aldoa.S – Fructose-bisphosphate aldolase in Xenopus laevis

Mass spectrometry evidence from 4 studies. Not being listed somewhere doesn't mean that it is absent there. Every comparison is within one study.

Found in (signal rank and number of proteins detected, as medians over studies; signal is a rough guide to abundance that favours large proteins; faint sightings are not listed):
• oocytes	#13 of 5100 (1 study)
• animal cap blastomeres	#42 of 740 (1 study)
• blastomeres	#24 of 100 (1 study)

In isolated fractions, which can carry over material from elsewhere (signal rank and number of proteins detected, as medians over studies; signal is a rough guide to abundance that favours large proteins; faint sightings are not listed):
• egg extract, sucrose gradient fraction	#210 of 2000 (1 study)